## Whole-blood small molecules in mice infused with angiotensin II versus saline, by GC-MS

Wild-type mice received angiotensin II (140 ng/kg/min) or saline by subcutaneous mini-pump for up to 14 days, a model in which sustained hypertension damages the kidney and leads to chronic kidney disease. Whole blood collected in EDTA tubes was profiled by untargeted gas chromatography-mass spectrometry. Angiotensin II is the main effector peptide of the renin-angiotensin system and raises blood pressure by constricting vessels and promoting sodium retention.

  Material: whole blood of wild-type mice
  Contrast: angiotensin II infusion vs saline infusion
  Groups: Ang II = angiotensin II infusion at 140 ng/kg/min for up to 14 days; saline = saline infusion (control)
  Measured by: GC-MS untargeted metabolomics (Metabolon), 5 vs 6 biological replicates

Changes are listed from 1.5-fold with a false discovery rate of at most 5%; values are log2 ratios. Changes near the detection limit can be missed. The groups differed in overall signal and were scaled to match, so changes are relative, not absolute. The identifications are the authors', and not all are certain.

Of 212 compounds compared, none was higher and 1 lower in “Ang II” than in “saline”.

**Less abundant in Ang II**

| Metabolite | Log2 fold change | Same direction in |
| --- | --- | --- |
| Serotonin | -0.9 | 5/5 |

Serotonin falls after angiotensin II. In blood, serotonin is held almost entirely in platelets, so the fall may reflect changes in platelet number, activation or release rather than altered synthesis.